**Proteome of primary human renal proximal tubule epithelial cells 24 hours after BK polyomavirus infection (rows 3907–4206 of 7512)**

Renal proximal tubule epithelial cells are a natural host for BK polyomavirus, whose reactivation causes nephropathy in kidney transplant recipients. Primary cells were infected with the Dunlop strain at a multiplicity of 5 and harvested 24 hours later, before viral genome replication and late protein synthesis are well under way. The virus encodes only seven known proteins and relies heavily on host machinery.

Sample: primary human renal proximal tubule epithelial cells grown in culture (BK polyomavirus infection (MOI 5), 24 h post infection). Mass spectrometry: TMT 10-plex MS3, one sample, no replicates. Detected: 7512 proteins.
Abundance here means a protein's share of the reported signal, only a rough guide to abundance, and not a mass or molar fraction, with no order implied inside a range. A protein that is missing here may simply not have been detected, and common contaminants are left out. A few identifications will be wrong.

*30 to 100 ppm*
ABL2 (Tyrosine-protein kinase ABL2); ACBD6 (Acyl-CoA-binding domain-containing protein 6); ACOX3 (Peroxisomal acyl-coenzyme A oxidase 3); ACP1 (Low molecular weight phosphotyrosine protein phosphatase); ACSS2 (Acetyl-coenzyme A synthetase, cytoplasmic); ADPRS (ADP-ribosylhydrolase ARH3); AGA (N(4)-(beta-N-acetylglucosaminyl)-L-asparaginase); AKAP10 (A-kinase anchor protein 10, mitochondrial); ALAS1 (5-aminolevulinate synthase, non-specific, mitochondrial); ALDH1A2 (Retinal dehydrogenase 2); ALG11 (GDP-Man:Man(3)GlcNAc(2)-PP-Dol alpha-1,2-mannosyltransferase); ALG5 (Dolichyl-phosphate beta-glucosyltransferase); ANKRD11 (Ankyrin repeat domain-containing protein 11); APAF1 (Apoptotic protease-activating factor 1); ARF6 (ADP-ribosylation factor 6); ARFGEF3 (Brefeldin A-inhibited guanine nucleotide-exchange protein 3); ARFIP2 (Arfaptin-2); ARGLU1 (Arginine and glutamate-rich protein 1); ARIH2 (E3 ubiquitin-protein ligase ARIH2); ARL8A (ADP-ribosylation factor-like protein 8A).
ARPIN (Arpin); AS3MT (Arsenite methyltransferase); ATG2B (Autophagy-related protein 2 homolog B); ATL2 (Atlastin-2); ATP5MG (ATP synthase F(0) complex subunit g, mitochondrial); AURKA (Aurora kinase A); BCAT2 (Branched-chain-amino-acid aminotransferase, mitochondrial); BCL10 (B-cell lymphoma/leukemia 10); BECN1 (Beclin-1); BET1 (BET1 homolog); BIVM-ERCC5 (DNA excision repair protein ERCC-5); BLTP2 (Bridge-like lipid transfer protein family member 2); BRAP (BRCA1-associated protein); BRCC3 (Lys-63-specific deubiquitinase BRCC36); BRK1 (Protein BRICK1); C1GALT1 (Glycoprotein-N-acetylgalactosamine 3-beta-galactosyltransferase 1); C1orf52 (UPF0690 protein C1orf52); CABIN1 (Calcineurin-binding protein cabin-1); CACUL1 (CDK2-associated and cullin domain-containing protein 1); CASP7 (Caspase-7).
CAVIN3 (Caveolae-associated protein 3); CBL (E3 ubiquitin-protein ligase CBL); CCNL2 (Cyclin-L2); CCZ1B (Vacuolar fusion protein CCZ1 homolog B); CD40 (Tumor necrosis factor receptor superfamily member 5); CD46 (Membrane cofactor protein); CDH3 (Cadherin-3); CDKN2A (Cyclin-dependent kinase inhibitor 2A); CDR2L (Cerebellar degeneration-related protein 2-like); CELF1 (CUGBP Elav-like family member 1); CENPH (Centromere protein H); CEP41 (Centrosomal protein of 41 kDa); CEP85 (Centrosomal protein of 85 kDa); CHD1L (Chromodomain-helicase-DNA-binding protein 1-like); CHDH (Choline dehydrogenase, mitochondrial); CIAO2B (Cytosolic iron-sulfur assembly component 2B); CISD1 (CDGSH iron-sulfur domain-containing protein 1); CLN5 (Bis(monoacylglycero)phosphate synthase CLN5); CLTB (Clathrin light chain B); CNOT10 (CCR4-NOT transcription complex subunit 10).
CNOT9 (CCR4-NOT transcription complex subunit 9); CNPY3 (Protein canopy homolog 3); CNPY4 (Protein canopy homolog 4); CNRIP1 (CB1 cannabinoid receptor-interacting protein 1); CPNE8 (Copine-8); CRKL (Crk-like protein); CTSL (Procathepsin L); CWF19L2 (CWF19-like protein 2); DCPS (m7GpppX diphosphatase); DENND4A (C-myc promoter-binding protein); DFFA (DNA fragmentation factor subunit alpha); DIS3L (DIS3-like exonuclease 1); DOCK9 (Dedicator of cytokinesis protein 9); DPM1 (Dolichol-phosphate mannosyltransferase subunit 1); DUS3L (tRNA-dihydrouridine(47) synthase [NAD(P)(+)]-like); EEF2K (Eukaryotic elongation factor 2 kinase); EMC2 (ER membrane protein complex subunit 2); ENDOG (Endonuclease G, mitochondrial); EOGT (EGF domain-specific O-linked N-acetylglucosamine transferase); EPCAM (Epithelial cell adhesion molecule).
EPN2 (Epsin-2); EXD2 (Exonuclease 3'-5' domain-containing protein 2); EXOC6B (Exocyst complex component 6B); EXOSC2 (Exosome complex component RRP4); EXOSC8 (Exosome complex component RRP43); EZH2 (Histone-lysine N-methyltransferase EZH2); FAHD2A (Oxaloacetate tautomerase FAHD2A, mitochondrial); FARP2 (FERM, ARHGEF and pleckstrin domain-containing protein 2); FBH1 (F-box DNA helicase 1); FBXO6 (F-box only protein 6); FUNDC2 (FUN14 domain-containing protein 2); GALNT1 (Polypeptide N-acetylgalactosaminyltransferase 1); GALNT6 (Polypeptide N-acetylgalactosaminyltransferase 6); GATD1 (Glutamine amidotransferase-like class 1 domain-containing protein 1); GBP2 (Guanylate-binding protein 2); GBP3 (Guanylate-binding protein 3); GEMIN6 (Gem-associated protein 6); GFRA1 (GDNF family receptor alpha-1); GHDC (GH3 domain-containing protein); GLT8D1 (Glycosyltransferase 8 domain-containing protein 1).
GLUL (Glutamine synthetase); GOLM2 (Protein GOLM2); GPD1 (Glycerol-3-phosphate dehydrogenase [NAD(+)], cytoplasmic); GPRC5A (Retinoic acid-induced protein 3); GPRIN3 (G protein-regulated inducer of neurite outgrowth 3); GPSM2 (G-protein-signaling modulator 2); GRB14 (Growth factor receptor-bound protein 14); H1-0 (Histone H1.0); HACD3 (Very-long-chain (3R)-3-hydroxyacyl-CoA dehydratase 3); HARS2 (Histidine--tRNA ligase, mitochondrial); HAUS4 (HAUS augmin-like complex subunit 4); HDHD5 (Haloacid dehalogenase-like hydrolase domain-containing 5); HMGCR (3-hydroxy-3-methylglutaryl-coenzyme A reductase); HNRNPH2 (Heterogeneous nuclear ribonucleoprotein H2); HOOK2 (Protein Hook homolog 2); IFIT1 (Antiviral innate immune response effector IFIT1); IFRD2 (Interferon-related developmental regulator 2); INTS12 (Integrator complex subunit 12); INTS14 (Integrator complex subunit 14); IPO8 (Importin-8).
IRF2BP2 (Interferon regulatory factor 2-binding protein 2); ITGA1 (Integrin alpha-1); KIF13A (Kinesin-like protein KIF13A); KIFC3 (Kinesin-like protein KIFC3); KYNU (Kynureninase); LANCL1 (Glutathione S-transferase LANCL1); LIN7A (Protein lin-7 homolog A); LIN7C (Protein lin-7 homolog C); LIPA (Lysosomal acid lipase/cholesteryl ester hydrolase); LONP2 (Lon protease homolog 2, peroxisomal); LPCAT4 (Lysophospholipid acyltransferase LPCAT4); LRATD2 (Protein LRATD2); LSM1 (U6 snRNA-associated Sm-like protein LSm1); LYPLA1 (Acyl-protein thioesterase 1); LZIC (Protein LZIC); LZTR1 (Leucine-zipper-like transcriptional regulator 1); M6PR (Cation-dependent mannose-6-phosphate receptor); MACROD1 (ADP-ribose glycohydrolase MACROD1); MAP2K4 (Dual specificity mitogen-activated protein kinase kinase 4); MAP3K5 (Mitogen-activated protein kinase kinase kinase 5).
MAVS (Mitochondrial antiviral-signaling protein); MECP2 (Methyl-CpG-binding protein 2); METTL15 (12S rRNA N(4)-cytidine methyltransferase METTL15); METTL2B (tRNA N(3)-cytidine methyltransferase METTL2B); MGMT (Methylated-DNA--protein-cysteine methyltransferase); MIB1 (E3 ubiquitin-protein ligase MIB1); MLPH (Melanophilin); MMAB (Corrinoid adenosyltransferase MMAB); MOB3A (MOB kinase activator 3A); MOB4 (MOB-like protein phocein); MOCOS (Molybdenum cofactor sulfurase); MORF4L1 (Mortality factor 4-like protein 1); MPG (DNA-3-methyladenine glycosylase); MRM1 (rRNA methyltransferase 1, mitochondrial); MRPL37 (39S ribosomal protein L37, mitochondrial); MRPL38 (Large ribosomal subunit protein mL38); MSTO1 (Protein misato homolog 1); MTO1 (5-taurinomethyluridine-[tRNA] synthase subunit MTO1, mitochondrial); MTRR (Methionine synthase reductase); MUL1 (Mitochondrial ubiquitin ligase activator of NFKB 1).
NAA50 (N-alpha-acetyltransferase 50); NAGA (Alpha-N-acetylgalactosaminidase); NCBP3 (Nuclear cap-binding protein subunit 3); NCOA7 (Nuclear receptor coactivator 7); NDRG3 (Protein NDRG3); NDUFAB1 (Acyl carrier protein, mitochondrial); NDUFAF7 (Protein arginine methyltransferase NDUFAF7, mitochondrial); NDUFB5 (NADH dehydrogenase [ubiquinone] 1 beta subcomplex subunit 5, mitochondrial); NENF (Neudesin); NIF3L1 (NIF3-like protein 1); NKTR (NK-tumor recognition protein); NSA2 (Ribosome biogenesis protein NSA2 homolog); NSMCE3 (Non-structural maintenance of chromosomes element 3 homolog); NUDCD2 (NudC domain-containing protein 2); NUDT21 (Cleavage and polyadenylation specificity factor subunit 5); PADI2 (Protein-arginine deiminase type-2); PAIP1 (Polyadenylate-binding protein-interacting protein 1); PAK3 (Serine/threonine-protein kinase PAK 3); PAXBP1 (PAX3- and PAX7-binding protein 1); PDE4D (3',5'-cyclic-AMP phosphodiesterase 4D).
PDGFC (Platelet-derived growth factor C); PDP1 ([Pyruvate dehydrogenase [acetyl-transferring]]-phosphatase 1, mitochondrial); PDPR (Pyruvate dehydrogenase phosphatase regulatory subunit, mitochondrial); PEX3 (Peroxisomal biogenesis factor 3); PI4K2B (Phosphatidylinositol 4-kinase type 2-beta); PITPNC1 (Cytoplasmic phosphatidylinositol transfer protein 1); POLDIP2 (Polymerase delta-interacting protein 2); POLI (DNA polymerase iota); POLR3E (DNA-directed RNA polymerase III subunit RPC5); POLRMT (DNA-directed RNA polymerase, mitochondrial); POM121 (Nuclear envelope pore membrane protein POM 121); PPP2CA (Serine/threonine-protein phosphatase 2A catalytic subunit alpha isoform); PQBP1 (Polyglutamine-binding protein 1); PRC1 (Protein regulator of cytokinesis 1); PRIM1 (DNA primase small subunit); PRKACB (cAMP-dependent protein kinase catalytic subunit beta); PRKCE (Protein kinase C epsilon type); PRKRA (Interferon-inducible double-stranded RNA-dependent protein kinase activator A); PRMT9 (Protein arginine N-methyltransferase 9); PRUNE1 (Exopolyphosphatase PRUNE1).
PTRH1 (Peptidyl-tRNA hydrolase); PYM1 (Partner of Y14 and mago); RAB20 (Ras-related protein Rab-20); RAB2B (Ras-related protein Rab-2B); RAB43 (Ras-related protein Rab-43); RABGGTA (Geranylgeranyl transferase type-2 subunit alpha); RAD18 (E3 ubiquitin-protein ligase RAD18); RAF1 (RAF proto-oncogene serine/threonine-protein kinase); RASA2 (Ras GTPase-activating protein 2); REEP3 (Receptor expression-enhancing protein 3); RFX1 (MHC class II regulatory factor RFX1); RMDN3 (Regulator of microtubule dynamics protein 3); RNF113A (E3 ubiquitin-protein ligase RNF113A); RPS6KA4 (Ribosomal protein S6 kinase alpha-4); RPUSD4 (Pseudouridylate synthase RPUSD4, mitochondrial); SAMD4B (Protein Smaug homolog 2); SBNO1 (Protein strawberry notch homolog 1); SEC11A (Signal peptidase complex catalytic subunit SEC11A); SEC14L1 (SEC14-like protein 1); SELENOO (Protein adenylyltransferase SelO, mitochondrial).
SENP6 (Sentrin-specific protease 6); SERPINB9 (Serpin B9); SETD1A (Histone-lysine N-methyltransferase SETD1A); SFXN2 (Sideroflexin-2); SH3RF1 (E3 ubiquitin-protein ligase SH3RF1); SHC1 (SHC-transforming protein 1); SHCBP1 (SHC SH2 domain-binding protein 1); SIN3B (Paired amphipathic helix protein Sin3b); SIPA1 (Signal-induced proliferation-associated protein 1); SIRT5 (NAD-dependent protein deacylase sirtuin-5, mitochondrial); SKA1 (SKA complex subunit 1); SLC17A5 (Sialin); SLC25A10 (Mitochondrial dicarboxylate carrier); SLC39A6 (Zinc transporter ZIP6); SMAD4 (Mothers against decapentaplegic homolog 4); SMYD3 (Histone-lysine N-methyltransferase SMYD3); SNRPB (Small nuclear ribonucleoprotein-associated proteins B and B'); SNX33 (Sorting nexin-33); SORBS2 (Sorbin and SH3 domain-containing protein 2); SOWAHC (Ankyrin repeat domain-containing protein SOWAHC).
SPCS1 (Signal peptidase complex subunit 1); SPCS3 (Signal peptidase complex subunit 3); SPPL2A (Signal peptide peptidase-like 2A); SPRY4 (Protein sprouty homolog 4); SQLE (Squalene monooxygenase); SRP19 (Signal recognition particle 19 kDa protein); SRPK2 (SRSF protein kinase 2); STMN3 (Stathmin-3); STRADA (STE20-related kinase adapter protein alpha); STRBP (Spermatid perinuclear RNA-binding protein); SULT1C2 (Sulfotransferase 1C2); TAGLN3 (Transgelin-3); TAP2 (Antigen peptide transporter 2); TATDN3 (Deoxyribonuclease TATDN3); TBC1D10B (TBC1 domain family member 10B); TBCEL (Tubulin-specific chaperone cofactor E-like protein); TCEAL1 (Transcription elongation factor A protein-like 1); TDRD3 (Tudor domain-containing protein 3); TFCP2L1 (Transcription factor CP2-like protein 1); TICAM2 (TIR domain-containing adapter molecule 2).
TLK1 (Serine/threonine-protein kinase tousled-like 1); TM9SF1 (Transmembrane 9 superfamily member 1); TMA7 (Translation machinery-associated protein 7); TMEM109 (Voltage-gated monoatomic cation channel TMEM109); TMEM30A (Cell cycle control protein 50A); TNFAIP8 (Tumor necrosis factor alpha-induced protein 8); TOR1A (Torsin-1A); TP63 (Tumor protein 63); TPD52 (Tumor protein D52); TPP1 (Tripeptidyl-peptidase 1); TRAPPC3 (Trafficking protein particle complex subunit 3); TRIM4 (E3 ubiquitin-protein ligase TRIM4); TSN (Translin); TSPO (Translocator protein); TTC21B (Tetratricopeptide repeat protein 21B); TTC39C (Tetratricopeptide repeat protein 39C); UBL4A (Ubiquitin-like protein 4A); UBL7 (Ubiquitin-like protein 7); UBXN6 (UBX domain-containing protein 6); UFC1 (Ubiquitin-fold modifier-conjugating enzyme 1).
UQCRQ (Cytochrome b-c1 complex subunit 8); USP28 (Ubiquitin carboxyl-terminal hydrolase 28); UTP3 (Something about silencing protein 10); VAMP3 (Vesicle-associated membrane protein 3); VRK3 (Serine/threonine-protein kinase VRK3); WASF1 (Actin-binding protein WASF1); WASHC2C (WASH complex subunit 2C); WDFY1 (WD repeat and FYVE domain-containing protein 1); WDR35 (WD repeat-containing protein 35); WTAP (Pre-mRNA-splicing regulator WTAP); YEATS2 (YEATS domain-containing protein 2); ZBTB20 (Zinc finger and BTB domain-containing protein 20); ZBTB21 (Zinc finger and BTB domain-containing protein 21); ZC3HC1 (Zinc finger C3HC-type protein 1); ZHX3 (Zinc fingers and homeoboxes protein 3); ZNF280D (Zinc finger protein 280D); ZNF318 (Zinc finger protein 318); ZNF512 (Zinc finger protein 512); ZNF644 (Zinc finger protein 644); ZNG1E (Zinc-regulated GTPase metalloprotein activator 1E).